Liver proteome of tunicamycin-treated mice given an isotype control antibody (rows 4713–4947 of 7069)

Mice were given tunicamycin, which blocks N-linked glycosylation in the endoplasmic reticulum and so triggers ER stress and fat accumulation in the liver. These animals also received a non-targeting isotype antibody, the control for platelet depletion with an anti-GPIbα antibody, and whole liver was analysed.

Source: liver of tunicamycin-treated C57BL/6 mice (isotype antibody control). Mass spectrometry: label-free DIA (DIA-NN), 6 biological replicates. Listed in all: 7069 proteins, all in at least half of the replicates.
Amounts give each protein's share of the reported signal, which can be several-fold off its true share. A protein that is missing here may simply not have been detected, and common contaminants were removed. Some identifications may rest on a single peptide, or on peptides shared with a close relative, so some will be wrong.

- Exosome complex component RRP46 (Exosc5)	12 ppm
- 60S ribosomal export protein NMD3 (Nmd3)	12 ppm
- Complement component C9 (C9)	12 ppm
- RIPOR family member 3 (Ripor3)	12 ppm
- TBC1 domain family member 10A (Tbc1d10a)	12 ppm
- Centromere-associated protein E (Cenpe)	12 ppm
- Replication factor C subunit 5 (Rfc5)	12 ppm
- WD repeat-containing protein 46 (Wdr46)	12 ppm
- Ribonuclease P protein subunit p38 (Rpp38)	12 ppm
- Two pore calcium channel protein 1 (Tpcn1)	12 ppm
- DNA-directed RNA polymerase I subunit RPA1 (Polr1a)	12 ppm
- Glutaredoxin-2, mitochondrial (Glrx2)	12 ppm
- Ras-related protein Rab-12 (Rab12)	12 ppm
- Mitochondrial fission regulator 1 (Mtfr1)	12 ppm
- Cation-independent mannose-6-phosphate receptor (Igf2r)	12 ppm
- Protein arginine N-methyltransferase 7 (Prmt7)	12 ppm
- Calpain-7 (Capn7)	12 ppm
- Phosphoinositide 3-kinase regulatory subunit 4 (Pik3r4)	12 ppm
- ADP-ribosylation factor-like protein 6-interacting protein 4 (Arl6ip4)	12 ppm
- General transcription factor 3C polypeptide 4 (Gtf3c4)	12 ppm
- Inositol monophosphatase 2 (Impa2)	12 ppm
- HEAT repeat-containing protein 5B (Heatr5b)	12 ppm
- Multifunctional procollagen lysine hydroxylase and glycosyltransferase LH3 (Plod3)	12 ppm
- Mitochondrial import receptor subunit TOM6 homolog (Tomm6)	12 ppm
- Intermembrane lipid transfer protein VPS13A (Vps13a)	12 ppm
- Wings apart-like protein homolog (Wapl)	12 ppm
- E3 ubiquitin-protein ligase RNF25 (Rnf25)	12 ppm
- Ankyrin repeat domain-containing protein 46 (Ankrd46)	12 ppm
- Transferrin receptor protein 2 (Tfr2)	12 ppm
- Zinc finger MYM-type protein 2 (Zmym2)	12 ppm
- T-cell-specific guanine nucleotide triphosphate-binding protein 2 (Tgtp2/Tgtp1)	12 ppm
- H(+)/Cl(-) exchange transporter 3 (Clcn3)	12 ppm
- dCTP pyrophosphatase 1 (Dctpp1)	12 ppm
- Ankyrin-1 (Ank1)	12 ppm
- Probable phospholipid-transporting ATPase IIB (Atp9b)	12 ppm
- Aladin (Aaas)	12 ppm
- Protein S100-A11 (S100a11)	12 ppm
- U4/U6.U5 small nuclear ribonucleoprotein 27 kDa protein (Snrnp27)	12 ppm
- Protein O-glucosyltransferase 3 (Poglut3)	12 ppm
- DENN domain-containing protein 5B (Dennd5b)	12 ppm
- Arylsulfatase A (Arsa)	12 ppm
- Myotubularin-related protein 13 (Sbf2/Sbf1)	12 ppm
- Transmembrane protein 115 (Tmem115)	12 ppm
- Multiple PDZ domain protein (Mpdz)	12 ppm
- Bridge-like lipid transfer protein family member 2 (Bltp2)	12 ppm
- Cell division cycle protein 23 homolog (Cdc23)	12 ppm
- Cytochrome c oxidase assembly protein COX19 (Cox19)	12 ppm
- Proteoglycan 4 (Prg4)	12 ppm
- Protein phosphatase PTC7 homolog (Pptc7)	12 ppm
- Cyclin-dependent kinase 7 (Cdk7)	12 ppm
- Methionine--tRNA ligase, mitochondrial (Mars2)	12 ppm
- E3 ubiquitin-protein ligase TM129 (Tmem129)	12 ppm
- Protein misato homolog 1 (Msto1)	12 ppm
- Signal transducer and activator of transcription 5B (Stat5b)	12 ppm
- Type 1 phosphatidylinositol 4,5-bisphosphate 4-phosphatase (Pip4p1)	12 ppm
- Dipeptidyl peptidase 8 (Dpp8)	12 ppm
- Carboxy-terminal domain RNA polymerase II polypeptide A small phosphatase 1 (Ctdsp1)	12 ppm
- Integrin alpha-L (Itgal)	12 ppm
- TBC1 domain family member 5 (Tbc1d5)	12 ppm
- Tudor-interacting repair regulator protein (Nudt16l1)	12 ppm
- Polyamine deacetylase HDAC10 (Hdac10)	12 ppm
- Mitogen-activated protein kinase 8 (Mapk8)	12 ppm
- Thioredoxin reductase 3 (Txnrd3)	12 ppm
- NAD-dependent malic enzyme, mitochondrial (Me2)	12 ppm
- Coiled-coil domain-containing protein 167 (Ccdc167)	12 ppm
- Cyclin-dependent kinase 18 (Cdk18)	12 ppm
- Abscission/NoCut checkpoint regulator (Zfyve19)	12 ppm
- Neurocalcin-delta (Ncald)	12 ppm
- Protein Shroom1 (Shroom1)	12 ppm
- Acyl-coenzyme A thioesterase 11 (Acot11)	11 ppm
- CKLF-like MARVEL transmembrane domain-containing protein 4 (Cmtm4)	11 ppm
- Proliferation marker protein Ki-67 (Mki67)	11 ppm
- Pyridine nucleotide-disulfide oxidoreductase domain-containing protein 1 (Pyroxd1)	11 ppm
- Serine protease inhibitor A3M (Serpina3m)	11 ppm
- Partitioning defective 6 homolog beta (Pard6b)	11 ppm
- DENN domain-containing protein 4C (Dennd4c)	11 ppm
- Intraflagellar transport protein 172 homolog (Ift172)	11 ppm
- Presenilin-2 (Psen2)	11 ppm
- Galactosylgalactosylxylosylprotein 3-beta-glucuronosyltransferase 3 (B3gat3)	11 ppm
- Rho GTPase-activating protein 35 (Arhgap35)	11 ppm
- RING-type E3 ubiquitin-protein ligase PPIL2 (Ppil2)	11 ppm
- Guanine nucleotide-binding protein-like 3 (Gnl3)	11 ppm
- DNA-directed RNA polymerase I subunit RPA43 (Polr1f)	11 ppm
- Phosphatidylinositol-3,5-bisphosphate 3-phosphatase MTMR2 (Mtmr2)	11 ppm
- Bcl2-associated agonist of cell death (Bad)	11 ppm
- Protein furry homolog (Fry)	11 ppm
- PAX3- and PAX7-binding protein 1 (Paxbp1)	11 ppm
- Trinucleotide repeat-containing gene 6B protein (Tnrc6b)	11 ppm
- Solute carrier family 25 member 33 (Slc25a33)	11 ppm
- Transmembrane protein 41A (Tmem41a)	11 ppm
- Fibulin-5 (Fbln5)	11 ppm
- ATP-dependent RNA helicase DDX54 (Ddx54)	11 ppm
- Autophagy-related protein 9A (Atg9a)	11 ppm
- Sorting nexin-18 (Snx18)	11 ppm
- Cancer-related nucleoside-triphosphatase homolog (Ntpcr)	11 ppm
- Serine/threonine-protein phosphatase 1 regulatory subunit 10 (Ppp1r10)	11 ppm
- Protein KHNYN (Khnyn)	11 ppm
- Phosphatidylinositol 5-phosphate 4-kinase type-2 alpha (Pip4k2a)	11 ppm
- Protein phosphatase 1 regulatory subunit 12B (Ppp1r12b/Ppp1r12a)	11 ppm
- NEDD4-binding protein 2-like 1 (N4bp2l1)	11 ppm
- GA-binding protein alpha chain (Gabpa)	11 ppm
- Translation initiation factor IF-3, mitochondrial (Mtif3)	11 ppm
- Tyrosine-protein kinase receptor UFO (Axl)	11 ppm
- Coiled-coil and C2 domain-containing protein 1A (Cc2d1a)	11 ppm
- DNA replication licensing factor MCM3 (Mcm3)	11 ppm
- Hepatocyte growth factor-like protein (Mst1)	11 ppm
- Probable ATP-dependent RNA helicase DDX47 (Ddx47)	11 ppm
- Paladin (Pald1)	11 ppm
- Exosome complex component CSL4 (Exosc1)	11 ppm
- C1GALT1-specific chaperone 1 (C1galt1c1)	11 ppm
- RNA guanine-N7 methyltransferase activating subunit (Ramac)	11 ppm
- Serine/threonine-protein kinase PRP4 homolog (Prp4k)	11 ppm
- Rap guanine nucleotide exchange factor 4 (Rapgef4)	11 ppm
- Nesprin-2 (Syne2)	11 ppm
- Tsukushi (Tsku)	11 ppm
- Type I iodothyronine deiodinase (Dio1)	11 ppm
- Integrin alpha-9 (Itga9)	11 ppm
- Four and a half LIM domains protein 3 (Fhl3)	11 ppm
- Ribosome production factor 2 homolog (Rpf2)	11 ppm
- Copper-transporting ATPase 2 (Atp7b)	11 ppm
- DDB1- and CUL4-associated factor 1 (Dcaf1)	11 ppm
- Spastin (Spast)	11 ppm
- Huntingtin (Htt)	11 ppm
- Z-DNA-binding protein 1 (Zbp1)	11 ppm
- Threonine synthase-like 1 (Thnsl1)	11 ppm
- AP-1 complex subunit gamma-like 2 (Ap1g2)	11 ppm
- Zinc finger HIT domain-containing protein 3 (Znhit3)	11 ppm
- EEF1A lysine methyltransferase 1 (Eef1akmt1)	11 ppm
- Phospholipid scramblase 1 (Plscr1)	11 ppm
- tRNA-splicing endonuclease subunit Sen54 (Tsen54)	11 ppm
- Protein LSM14 homolog B (Lsm14b)	11 ppm
- Guanine nucleotide exchange factor VAV2 (Vav2)	11 ppm
- Conserved oligomeric Golgi complex subunit 6 (Cog6)	11 ppm
- CLIP-associating protein 2 (Clasp2)	11 ppm
- TNF receptor-associated factor 2 (Traf2)	11 ppm
- CAP-Gly domain-containing linker protein 2 (Clip2)	11 ppm
- A-kinase anchor protein 9 (Akap9)	11 ppm
- Complement C1r-B subcomponent (C1rb/C1ra)	11 ppm
- Splicing factor 3B subunit 5 (Sf3b5)	11 ppm
- Protein BRICK1 (Brk1)	11 ppm
- Coiled-coil domain-containing protein 50 (Ccdc50)	11 ppm
- C2 domain-containing protein 5 (C2cd5)	11 ppm
- Carboxypeptidase N catalytic chain (Cpn1)	11 ppm
- Aminopeptidase RNPEPL1 (Rnpepl1)	11 ppm
- Membrane-associated guanylate kinase, WW and PDZ domain-containing protein 1 (Magi1)	11 ppm
- Microtubule-associated protein tau (Mapt)	11 ppm
- Ficolin-1 (Fcn1)	11 ppm
- Transmembrane and coiled-coil domains protein 1 (Tmcc1)	11 ppm
- Elongator complex protein 5 (Elp5)	11 ppm
- Dol-P-Man:Man(7)GlcNAc(2)-PP-Dol alpha-1,6-mannosyltransferase (Alg12)	11 ppm
- Endoplasmic reticulum lectin 1 (Erlec1)	11 ppm
- Coiled-coil domain-containing protein 91 (Ccdc91)	11 ppm
- WD repeat-containing protein 70 (Wdr70)	11 ppm
- ATP-dependent RNA helicase DDX24 (Ddx24)	11 ppm
- Thymidylate synthase (Tyms)	11 ppm
- DNA polymerase epsilon subunit 3 (Pole3)	11 ppm
- Ras-related C3 botulinum toxin substrate 2 (Rac2)	11 ppm
- RNA-binding protein 27 (Rbm27)	11 ppm
- Zinc fingers and homeoboxes protein 3 (Zhx3)	11 ppm
- Tight junction protein ZO-3 (Tjp3)	11 ppm
- Notchless protein homolog 1 (Nle1)	11 ppm
- KN motif and ankyrin repeat domain-containing protein 2 (Kank2)	11 ppm
- Golgi phosphoprotein 3-like (Golph3l)	11 ppm
- p53 and DNA damage-regulated protein 1 (Pdrg1)	11 ppm
- Uncharacterized protein C8orf76 homolog (Q9D2X8)	11 ppm
- Rho GTPase-activating protein 42 (Arhgap42)	11 ppm
- Rho guanine nucleotide exchange factor 10-like protein (Arhgef10l)	11 ppm
- MAP kinase-activated protein kinase 2 (Mapkapk2)	11 ppm
- Solute carrier family 12 member 7 (Slc12a7)	11 ppm
- Protein arginine N-methyltransferase 9 (Prmt9)	11 ppm
- Thyroid receptor-interacting protein 6 (Trip6)	11 ppm
- Patatin-like phospholipase domain-containing protein 6 (Pnpla6)	11 ppm
- Protein ITPRID2 (Itprid2)	11 ppm
- Formin-binding protein 1-like (Fnbp1l)	11 ppm
- ATPase WRNIP1 (Wrnip1)	11 ppm
- Coiled-coil domain-containing protein 186 (Ccdc186)	11 ppm
- Cilia- and flagella-associated protein 20 (Cfap20)	11 ppm
- Ribonuclease P protein subunit p20 (Pop7)	11 ppm
- Receptor-type tyrosine-protein phosphatase kappa (Ptprk)	11 ppm
- General transcription factor 3C polypeptide 5 (Gtf3c5)	11 ppm
- CMP-sialic acid transporter (Slc35a1)	11 ppm
- 2-oxoglutarate and iron-dependent oxygenase domain-containing protein 3 (Ogfod3)	11 ppm
- Ribulose-phosphate 3-epimerase (Rpe)	11 ppm
- Interleukin-1 receptor-associated kinase 4 (Irak4)	11 ppm
- Pituitary tumor-transforming gene 1 protein-interacting protein (Pttg1ip)	11 ppm
- Nucleolar pre-ribosomal-associated protein 1 (Urb1)	11 ppm
- General transcription factor IIE subunit 1 (Gtf2e1)	11 ppm
- General transcription and DNA repair factor IIH helicase subunit XPD (Ercc2)	11 ppm
- Guanine nucleotide exchange factor VAV3 (Vav3)	11 ppm
- Dihydroxyacetone phosphate acyltransferase (Gnpat)	11 ppm
- Profilin-2 (Pfn2)	11 ppm
- Leucine-rich repeat-containing protein 20 (Lrrc20)	11 ppm
- F-box only protein 4 (Fbxo4)	11 ppm
- Vesicle transport protein GOT1A (Golt1a)	11 ppm
- Mitochondrial ribonuclease P catalytic subunit (Prorp)	11 ppm
- Myeloperoxidase (Mpo)	11 ppm
- Protein-L-isoaspartate O-methyltransferase domain-containing protein 2 (Pcmtd2)	11 ppm
- TGF-beta-activated kinase 1 and MAP3K7-binding protein 1 (Tab1)	11 ppm
- IQ motif and SEC7 domain-containing protein 1 (Iqsec1)	11 ppm
- Zinc finger protein 638 (Znf638)	11 ppm
- Ubiquitin carboxyl-terminal hydrolase MINDY-3 (Mindy3)	11 ppm
- Replication factor C subunit 4 (Rfc4)	11 ppm
- THO complex subunit 7 homolog (Thoc7)	11 ppm
- Vacuolar fusion protein MON1 homolog A (Mon1a)	11 ppm
- Vacuolar protein sorting-associated protein 53 homolog (Vps53)	11 ppm
- Ferroportin (Slc40a1)	11 ppm
- Adenylate kinase isoenzyme 6 (Ak6)	11 ppm
- Small integral membrane protein 20 (Smim20)	11 ppm
- Ankyrin repeat and SAM domain-containing protein 4B (Anks4b)	11 ppm
- Inhibitor of nuclear factor kappa-B kinase subunit alpha (Chuk)	11 ppm
- Zinc-regulated GTPase metalloprotein activator 1 (Zng1)	11 ppm
- Ubiquitin carboxyl-terminal hydrolase 43 (Usp43)	11 ppm
- Protein FAM50B (Fam50b/Fam50a)	11 ppm
- Ribonuclease P protein subunit p14 (Rpp14)	11 ppm
- Jupiter microtubule associated homolog 1 (Jpt1)	11 ppm
- Nostrin (Nostrin)	11 ppm
- FH1/FH2 domain-containing protein 1 (Fhod1)	11 ppm
- Sodium/hydrogen exchanger 6 (Slc9a6)	11 ppm
- Sodium-coupled neutral amino acid transporter 7 (Slc38a7)	11 ppm
- Charged multivesicular body protein 6 (Chmp6)	11 ppm
- Carboxypeptidase D (Cpd)	11 ppm
- Coiled-coil and C2 domain-containing protein 1B (Cc2d1b)	11 ppm
- E3 ubiquitin-protein ligase UBR1 (Ubr1)	11 ppm
- Transmembrane protein 223 (Tmem223)	11 ppm
- Vitamin K-dependent protein S (Pros1)	11 ppm
- AMMECR1-like protein (Ammecr1l)	11 ppm
- Mannosyl-oligosaccharide 1,2-alpha-mannosidase IB (Man1a2)	11 ppm
- P2X purinoceptor 4 (P2rx4)	11 ppm
- Calcium/calmodulin-dependent protein kinase type 1D (Camk1d/Camk1)	11 ppm
- Trafficking protein particle complex subunit 9 (Trappc9)	11 ppm
- Rab5 GDP/GTP exchange factor (Rabgef1)	11 ppm
- Probable ATP-dependent RNA helicase DDX27 (Ddx27)	11 ppm
- Complement C1q subcomponent subunit C (C1qc)	11 ppm
- Selenoprotein P (Selenop)	11 ppm
- Large ribosomal subunit protein bL35m (Mrpl35)	11 ppm